P0711H09.5 (N-acyl-aliphatic-L-amino acid amidohydrolase) in Oryza sativa

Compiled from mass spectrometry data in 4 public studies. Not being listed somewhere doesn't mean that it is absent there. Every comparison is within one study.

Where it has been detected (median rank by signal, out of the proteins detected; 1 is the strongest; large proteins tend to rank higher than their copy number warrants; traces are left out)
• leaf [rank 1300 of 7800 (3 studies, 950 to 1600)]
• cultured cells [rank 700 of 1900 (1 study)]
• seed [rank 2000 of 6000 (1 study)]

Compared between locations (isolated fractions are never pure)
• seed vs leaf — Oryza sativa — 2.4× lower (n=3)